Red blood cell metabolites in mice 4 days after 10 Gy gamma irradiation versus no irradiation, saline-infused

Saline-infused mice were either left unirradiated or given 10 Gy of caesium-137 gamma radiation in two fractions three hours apart, a dose that destroys the bone marrow. Four days later, blood was collected by cardiac puncture and red cell extracts were analysed by negative-mode LC-MS.

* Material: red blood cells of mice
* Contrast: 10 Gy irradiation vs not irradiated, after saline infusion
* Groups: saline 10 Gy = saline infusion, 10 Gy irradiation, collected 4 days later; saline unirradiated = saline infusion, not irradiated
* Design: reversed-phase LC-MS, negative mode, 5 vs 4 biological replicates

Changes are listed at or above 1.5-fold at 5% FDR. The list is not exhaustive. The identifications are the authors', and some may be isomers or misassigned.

Of 94 compounds compared, 2 were higher and 1 lower in “saline 10 Gy” than in “saline unirradiated”.

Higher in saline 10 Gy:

| molecule | fold change | same direction in | q |
| --- | --- | --- | --- |
| gamma-Glutamylalanine | 1.9× | 5/5 | 0.04 |
| Picolinic acid | 1.8× | 5/5 | 0.04 |

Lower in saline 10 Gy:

| compound | fold change | same direction in | q |
| --- | --- | --- | --- |
| UTP | 2.5× | 5/5 | 0.04 |

Picolinic acid, a tryptophan catabolite, and the dipeptide gamma-glutamylalanine are higher after irradiation, whereas UTP is lower. Loss of newly made red cells after marrow ablation could contribute to the drop in nucleotide triphosphate.